# Tead2 Transcriptional enhancer factor TEF-4 in Mus musculus

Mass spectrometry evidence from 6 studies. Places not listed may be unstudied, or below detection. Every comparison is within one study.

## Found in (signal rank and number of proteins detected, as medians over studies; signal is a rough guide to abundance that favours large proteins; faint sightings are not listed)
  embryo — no. 3800 of 5700 (1 study)
  head — no. 3900 of 5800 (1 study)
  somites — no. 4800 of 7500 (1 study)
  anterior presomitic mesoderm — no. 5100 of 7500 (1 study)
  embryo head — no. 5100 of 7400 (1 study)
  posterior presomitic mesoderm — no. 5400 of 7800 (1 study)

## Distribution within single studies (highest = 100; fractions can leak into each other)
  fractions of neural stem cells: nucleus 100, whole 30, cytosol 20

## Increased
  48 h of epiblast-like cell induction vs untreated, in mouse embryonic stem cells (E14TG2a) differentiated towards epiblast-like cells: 3.1x (n=4)
  72 h of epiblast-like cell induction vs untreated, in mouse embryonic stem cells (E14TG2a) differentiated towards epiblast-like cells: 4.8x (n=4)

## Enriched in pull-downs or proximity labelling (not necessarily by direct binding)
  3XFLAG-TAZ pull-down vs 3XFLAG-Ruby pull-down, in anti-FLAG pull-downs from conditionally immortalized mouse podocytes (hsMPs) expressing 3XFLAG-tagged protein: quantified only in TAZ bait (n=5)

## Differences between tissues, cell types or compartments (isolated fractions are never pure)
  nucleus vs whole cell input, in mouse neural stem cells: 3.3x higher (n=4)
  nucleus vs cytosol, in mouse neural stem cells: 4.6x higher (n=4)